Pectinesterase (Os01g0312500) in Oryza sativa

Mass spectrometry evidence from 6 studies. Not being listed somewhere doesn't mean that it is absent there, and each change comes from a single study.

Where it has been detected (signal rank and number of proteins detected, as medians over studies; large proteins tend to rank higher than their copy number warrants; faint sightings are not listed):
- shoot  #490 of 4300 (1 study)
- shoot (Oryza sativa with Rhizoctonia solani)  #520 of 4300 (1 study)
- seedling  #880 of 4200 (1 study)
- leaf  #2300 of 7700 (4 studies, 230 to 5600)
- seed  #3600 of 6000 (1 study)

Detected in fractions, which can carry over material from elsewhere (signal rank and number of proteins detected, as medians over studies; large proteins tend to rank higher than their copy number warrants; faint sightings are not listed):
- shoot, extracellular vesicles  #680 of 3900 (1 study)
- shoot, extracellular vesicles (Oryza sativa with Rhizoctonia solani)  #920 of 3300 (1 study)

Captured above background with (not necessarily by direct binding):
- pull-down from GPX1-overexpressing line vs wild type, in pull-downs from native extracts of 2-week-old rice seedlings: 3× (n=3)